**Tpt1, Translationally-controlled tumor protein, Mus musculus (entries 1 to 275 of 551)**

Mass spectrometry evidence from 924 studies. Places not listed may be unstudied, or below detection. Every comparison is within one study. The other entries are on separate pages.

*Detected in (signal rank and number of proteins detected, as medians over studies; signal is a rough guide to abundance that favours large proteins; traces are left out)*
renal proximal tubule cells — #17 of 2000 (1 study)
Pfa1 cells — #24 of 4100 (1 study)
oocytes and preimplantation embryos — #33 of 2600 (1 study)
small cell lung cancer cells — #60 of 5700 (1 study)
Hepa 1-6 cells — #66 of 6100 (2 studies, 51 to 82)
pancreatic cancer organoids — #67 of 5100 (1 study)
C2C12 myoblasts — #42 of 1700 (1 study)
GT1-7 cells — #76 of 3700 (1 study)
MPC3 cells — #63 of 2500 (1 study)
C2C12 cells — #90 of 4900 (3 studies, 34 to 220)
pancreatic cancer cells — #110 of 7100 (1 study)
CGR8 cells — #120 of 6000 (1 study)
calvarial osteoblasts — #110 of 4800 (1 study)
3T3-L1 adipocytes — #87 of 3000 (1 study)
activated T cells — #77 of 2300 (1 study)
pluripotent stem cells — #140 of 7000 (1 study)
gonadal adipose tissue — #140 of 6400 (1 study)
pre-B cells — #98 of 3000 (2 studies, 39 to 160)
cortical neurons (Mus musculus with West Nile virus) — #130 of 4800 (1 study)
C2C12 myotubes — #120 of 3800 (3 studies, 110 to 390)
BV-2 cells — #150 of 6000 (5 studies, 68 to 400)
lens — #110 of 3100 (2 studies, 88 to 140)
pericytes — #150 of 5000 (1 study)
cultured microglia — #170 of 7000 (1 study)
MIN6 cells — #160 of 5600 (2 studies, 110 to 200)
head — #160 of 5800 (1 study)
iKras PDAC cells — #150 of 5100 (1 study)
skin fibroblasts — #170 of 5400 (1 study)
Hoxb8 progenitor cells — #160 of 4800 (1 study)
embryonic cerebral cortex — #180 of 6200 (2 studies, 68 to 300)
Hoxb8-derived macrophages — #170 of 5100 (2 studies, 150 to 180)
sublingual gland — #150 of 3900 (1 study)
lung adenocarcinoma cells — #180 of 5500 (1 study)
MutuDC cells — #200 of 6400 (1 study)
somites — #220 of 7500 (1 study)
macrophages — #190 of 5500 (2 studies, 180 to 200)
large intestine — #220 of 7300 (1 study)
bone marrow — #170 of 4400 (4 studies, 120 to 810)
pancreas — #210 of 7000 (3 studies, 180 to 290)
Paneth cells — #180 of 4600 (1 study)
anterior presomitic mesoderm — #220 of 7500 (1 study)
peritoneal macrophages — #220 of 6800 (1 study)
granulosa cells — #150 of 3200 (1 study)
neocortex — #190 of 5100 (1 study)
Renca cells — #80 of 920 (1 study)
activated splenocytes — #190 of 5000 (1 study)
LSK hematopoietic stem and progenitor cells — #100 of 1500 (1 study)
AML12 cells — #170 of 4100 (3 studies, 120 to 180)
RIL-175 cells — #120 of 1900 (1 study)
primary myoblasts — #200 of 5000 (2 studies, 140 to 270)
metaphase II oocytes — #120 of 1600 (1 study)
Paneth cells (Mus musculus with Salmonella enterica) — #200 of 4600 (1 study)
rectus femoris muscle — #150 of 2700 (1 study)
cortical cultures — #160 of 2700 (2 studies, 110 to 200)
hematopoietic progenitor cells — #250 of 6600 (1 study)
posterior presomitic mesoderm — #260 of 7400 (1 study)
2-cell embryo — #130 of 1800 (2 studies, 130 to 140)
lung fibroblasts — #270 of 7100 (1 study)
retinal progenitor cells — #220 of 4700 (1 study)
embryonic stem cells — #230 of 4900 (26 studies, middle half 160 to 290)
neural stem cells — #190 of 3600 (4 studies, 42 to 840)
embryonic fibroblasts — #220 of 4800 (26 studies, middle half 140 to 320)
BMA3.1A7 cells — #240 of 5500 (1 study)
neuroblastoma tumor — #300 of 8200 (2 studies, 240 to 350)
hepatoma cells — #310 of 8600 (1 study)
bone marrow-derived macrophages (Mus musculus with Mycobacterium avium) — #160 of 2100 (1 study)
cortical cultures (Mus musculus with Human alphaherpesvirus 1) — #220 of 4100 (1 study)
γδT17 cells — #270 of 6100 (1 study)
paw skin — #290 of 6900 (2 studies, 220 to 360)
gonadal white adipocytes — #310 of 7600 (1 study)
1-cell embryo — #160 of 2000 (2 studies, 120 to 200)
dentate gyrus granule cell layer — #220 of 3700 (1 study)
CD8+ T cells — #290 of 6500 (15 studies, middle half 200 to 470)
cytotoxic T cells — #290 of 6600 (5 studies, 220 to 480)
intestinal dendritic cells — #87 of 580 (1 study)
submandibular gland — #230 of 3900 (1 study)
spinal cord neural stem cells — #270 of 5400 (1 study)
full-grown oocytes — #210 of 3200 (2 studies, 120 to 300)
AML cells — #280 of 5600 (1 study)
CD4+ T cells — #300 of 6100 (9 studies, middle half 200 to 650)
intestine — #300 of 6000 (4 studies, 190 to 1600)
cortico-hippocampal neurons — #240 of 3800 (1 study)
ovary — #320 of 6900 (2 studies, 280 to 360)
RAW264.7 cells — #240 of 3800 (6 studies, 79 to 370)
Th2 cells — #330 of 7200 (2 studies, 280 to 380)
E0771 cells — #300 of 6000 (1 study)
hippocampal CA pyramidal cell layer — #240 of 3800 (1 study)
muscle — #230 of 3500 (3 studies, 180 to 410)
preosteoclasts — #300 of 5600 (1 study)
small intestine — #290 of 5200 (3 studies, 120 to 380)
blood progenitor cells — #370 of 8300 (1 study)
bEnd.3 cells — #300 of 5300 (2 studies, 200 to 400)
Ba/F3 cells — #290 of 4900 (3 studies, 120 to 310)
dorsal root ganglion — #370 of 7900 (3 studies, 300 to 1300)
IMG microglial cells — #370 of 7700 (2 studies, 290 to 440)
marginal zone B cells — #300 of 4900 (1 study)
splenic marginal zone B cells — #300 of 4900 (1 study)
pancreatic islets — #320 of 5500 (7 studies, 160 to 910)
MII oocytes — #270 of 3800 (4 studies, 160 to 1000)
blastocyst — #280 of 4200 (5 studies, 180 to 530)
NIH-3T3 cells — #290 of 4300 (9 studies, middle half 170 to 380)
RAW264.7 cells (Mus musculus with Streptococcus suis) — #240 of 2800 (1 study)
bone marrow pro/pre-B cells — #290 of 4200 (1 study)
peripheral nerve — #240 of 2900 (1 study)
preCFU-E bone marrow progenitors — #300 of 4400 (1 study)
bone marrow-derived dendritic cells (Mus musculus with Murine coronavirus) — #230 of 2600 (1 study)
gastruloids — #330 of 5000 (1 study)
mini-oocytes — #360 of 6000 (1 study)
pancreatic epithelial cells — #340 of 5400 (1 study)
mammary tumor cells — #250 of 2800 (2 studies, 130 to 370)
oocytes — #220 of 2000 (7 studies, 21 to 620)
activated B cells — #420 of 7800 (2 studies, 300 to 540)
alveolar macrophages — #300 of 4000 (1 study)
brainstem — #340 of 5000 (2 studies, 300 to 380)
Pfa1 embryonic fibroblasts — #210 of 1900 (1 study)
intestinal juice — #93 of 360 (1 study)
lung tumor-derived cells — #210 of 1800 (1 study)
monocytic MDSCs — #220 of 1900 (1 study)
bone marrow-derived dendritic cells — #270 of 2900 (2 studies, 200 to 340)
stomach — #440 of 7700 (3 studies, 320 to 580)
neural progenitor cells — #350 of 4600 (2 studies, 86 to 610)
spleen — #410 of 6300 (12 studies, middle half 210 to 620)
spinal cord stem cell cultures — #360 of 4900 (1 study)
morula — #260 of 2400 (4 studies, 130 to 670)
CT26 cells — #240 of 2100 (1 study)
cortical neurons — #360 of 4900 (9 studies, middle half 290 to 400)
diaphragm — #410 of 6100 (1 study)
forepaw — #310 of 3500 (1 study)
left atrium — #390 of 5500 (1 study)
bone marrow monocytes — #350 of 4100 (1 study)
gastrocnemius muscle — #290 of 2700 (7 studies, 190 to 410)
bone marrow neutrophils — #340 of 3700 (4 studies, 240 to 1100)
right atrium — #410 of 5500 (1 study)
cardiac outflow tract — #440 of 6200 (1 study)
B16 cells — #420 of 5600 (1 study)
J774A.1 cells — #320 of 3200 (2 studies, 300 to 330)
tail tendon — #270 of 2300 (1 study)
back skin — #340 of 3600 (1 study)
thymus — #500 of 7800 (3 studies, 200 to 880)
epididymal white adipose tissue — #390 of 4800 (5 studies, 210 to 480)
extensor digitorum longus muscle — #330 of 3400 (2 studies, 250 to 410)
Hoxb8-derived neutrophils — #360 of 3900 (1 study)
8-cell embryo — #250 of 1900 (4 studies, 170 to 430)
embryo — #420 of 5400 (2 studies, 160 to 680)
splenic red pulp macrophages — #460 of 6400 (1 study)
prostate — #320 of 3100 (2 studies, 230 to 410)
spleen T cells — #340 of 3300 (1 study)
soleus muscle — #340 of 3500 (8 studies, middle half 250 to 420)
pancreatic beta cells — #310 of 2700 (2 studies, 180 to 430)
cardiac endothelial cells — #270 of 2100 (1 study)
bone marrow-derived macrophages — #360 of 3600 (13 studies, middle half 190 to 480)
skin — #310 of 2600 (4 studies, 190 to 430)
jejunum — #400 of 4500 (4 studies, 170 to 730)
lens fiber cells — #290 of 2300 (1 study)
4-cell embryo — #250 of 1700 (4 studies, 170 to 460)
right ventricle — #430 of 4900 (3 studies, 410 to 500)
skeletal muscle — #350 of 3200 (17 studies, middle half 230 to 410)
sciatic nerve — #450 of 5500 (6 studies, 230 to 700)
mast cells — #500 of 6600 (1 study)
CLU177 cells — #400 of 4100 (1 study)
MEF cells — #440 of 5100 (1 study)
frontal cortex — #400 of 4200 (3 studies, 230 to 620)
colon — #360 of 3300 (12 studies, middle half 250 to 440)
preMegE bone marrow progenitors — #400 of 4200 (1 study)
left ventricle — #440 of 4800 (5 studies, 370 to 640)
immortalized bone marrow-derived macrophages — #420 of 4400 (5 studies, 59 to 500)
flexor digitorum brevis muscle — #260 of 1700 (1 study)
NCU10K cells — #390 of 3600 (1 study)
tibialis anterior muscle — #280 of 1900 (4 studies, 230 to 370)
natural killer cells — #440 of 4600 (2 studies, 260 to 620)
cultured hippocampal neurons — #440 of 4400 (1 study)
reticulocytes — #290 of 2000 (1 study)
cortical GFP-negative cells — #430 of 3900 (2 studies, 390 to 460)
T-cell blasts — #440 of 4100 (1 study)
heart — #400 of 3400 (37 studies, middle half 340 to 620)
suprachiasmatic nucleus — #270 of 1500 (1 study)
Neuro-2a cells — #500 of 5200 (4 studies, 120 to 1700)
prefrontal cortex — #520 of 5600 (4 studies, 300 to 650)
subcutaneous white adipose tissue — #540 of 6100 (3 studies, 170 to 1100)
intestinal epithelial cells — #590 of 7300 (1 study)
germinal vesicle oocytes — #430 of 3800 (2 studies, 120 to 730)
muscle-tendon junction — #410 of 3400 (1 study)
lymph node T cells — #590 of 7000 (1 study)
quadriceps muscle — #390 of 3100 (3 studies, 200 to 470)
testis — #510 of 5200 (9 studies, middle half 410 to 690)
pelvis — #550 of 6100 (1 study)
primary hepatocytes — #500 of 4900 (2 studies, 290 to 720)
round spermatids — #570 of 6100 (2 studies, 330 to 810)
intestinal organoids — #490 of 4600 (3 studies, 350 to 750)
leukemia stem cells — #570 of 6100 (2 studies, 320 to 820)
cochlea — #260 of 1300 (1 study)
liver sinusoidal endothelial cells — #600 of 6500 (1 study)
primary neurons — #520 of 5000 (2 studies, 480 to 570)
brain — #520 of 5000 (45 studies, middle half 420 to 880)
heart infarct border zone — #400 of 2900 (1 study)
splenic CD4+ T cells — #310 of 1700 (1 study)
fibroblasts — #600 of 6400 (2 studies, 410 to 790)
adipose tissue — #610 of 6500 (1 study)
immortalized macrophages — #450 of 3400 (2 studies, 180 to 720)
hippocampal slice culture — #320 of 1800 (1 study)
muscle satellite cells — #400 of 2700 (1 study)
hippocampal neurons — #660 of 7300 (2 studies, 370 to 960)
forearm bone — #620 of 6400 (1 study)
urine — #190 of 610 (3 studies, 110 to 420)
cerebral cortex — #530 of 4500 (15 studies, middle half 380 to 750)
ML-1 cells — #660 of 7000 (1 study)
sperm — #520 of 4200 (3 studies, 480 to 1500)
heart left ventricle — #420 of 2900 (7 studies, 170 to 2700)
LM3 cells — #600 of 5800 (1 study)
cornea — #240 of 880 (1 study)
cancer-associated fibroblasts — #600 of 5500 (1 study)
muscle stem cells — #630 of 5900 (2 studies, 220 to 1000)
fetal liver HSPCs — #510 of 3800 (1 study)
T cells — #590 of 5100 (4 studies, 160 to 790)
cornea (Mus musculus with Homo sapiens) — #240 of 830 (1 study)
seminal vesicle — #200 of 560 (1 study)
spermatocytes — #710 of 7000 (1 study)
lung — #610 of 5000 (21 studies, middle half 490 to 950)
small mesenteric artery — #280 of 1100 (1 study)
kidney medullary cells — #560 of 4200 (1 study)
reprogrammed hepatocytes — #530 of 3800 (1 study)
spinal cord macrophages — #790 of 8400 (1 study)
late 1-cell embryo — #630 of 5200 (2 studies, 300 to 960)
brain endothelial cells — #590 of 4300 (5 studies, 540 to 1100)
ileum (Mus musculus with Schistosoma mansoni) — #290 of 1100 (1 study)
osteoclasts — #530 of 3400 (1 study)
mIMCD-3 cells — #640 of 5100 (2 studies, 510 to 770)
femur — #550 of 3700 (2 studies, 550 to 560)
triceps brachii muscle — #410 of 2000 (1 study)
saliva — #480 of 2700 (1 study)
cerebellum — #540 of 3500 (12 studies, middle half 480 to 670)
colonic mucus — #360 of 1500 (1 study)
cecum — #600 of 4200 (1 study)
spinal cord — #530 of 3300 (6 studies, 350 to 670)
LLC cells — #690 of 5500 (1 study)
lung neutrophils — #600 of 4000 (2 studies, 520 to 660)
late 2-cell embryo — #680 of 5200 (2 studies, 320 to 1000)
astrocytes — #780 of 6800 (2 studies, 470 to 1100)
amniotic fluid — #220 of 530 (1 study)
hippocampus — #610 of 4100 (46 studies, middle half 480 to 1000)
spleen B cells — #730 of 5900 (2 studies, 470 to 1000)
spermatogonia — #750 of 5900 (2 studies, 370 to 1100)
lineage-negative bone marrow cells — #620 of 4000 (1 study)
Y1 cells — #580 of 3400 (1 study)
B16-F10 cells — #850 of 7400 (1 study)
naive CD8+ T cells — #680 of 4700 (2 studies, 610 to 750)
bone marrow inflammatory monocytes — #820 of 6700 (1 study)
TtT/GF cells — #450 of 2000 (1 study)
forebrain — #710 of 4700 (2 studies, 340 to 1100)
blood plasma — #400 of 1400 (3 studies, 220 to 830)
corpus callosum — #750 of 5100 (2 studies, 450 to 1000)
cortex — #610 of 3400 (4 studies, 240 to 840)
cardiomyocytes — #420 of 1600 (4 studies, 400 to 800)
olfactory bulb — #640 of 3600 (3 studies, 390 to 2300)
kidney — #770 of 5100 (25 studies, middle half 600 to 900)
podocytes — #800 of 5500 (2 studies, 600 to 1000)
calvaria — #740 of 4600 (1 study)
liver — #740 of 4500 (96 studies, middle half 490 to 960)
KPK cells — #670 of 3700 (1 study)
brown adipose tissue — #740 of 4300 (11 studies, middle half 490 to 820)
synovial fluid — #500 of 2000 (1 study)
glomeruli — #1100 of 9700 (1 study)
glomerulus — #750 of 4200 (5 studies, 390 to 2000)
lung tumor — #820 of 5000 (2 studies, 710 to 930)
proximal colon — #900 of 5900 (1 study)
hypothalamus — #730 of 3900 (9 studies, middle half 600 to 760)
middle cerebral artery — #390 of 1100 (1 study)
striatum — #840 of 4900 (10 studies, middle half 690 to 900)
abscess interface (Mus musculus with Staphylococcus aureus) — #570 of 2200 (1 study)
aorta — #640 of 2800 (6 studies, 300 to 940)
alveolar type 2 cells — #740 of 3700 (1 study)
naive CD4+ T cells — #580 of 2300 (2 studies, 330 to 840)
bone marrow stromal cells — #350 of 800 (1 study)
cortical astrocytes — #780 of 3900 (2 studies, 84 to 1500)
colon epithelial cells — #870 of 4700 (5 studies, 220 to 1300)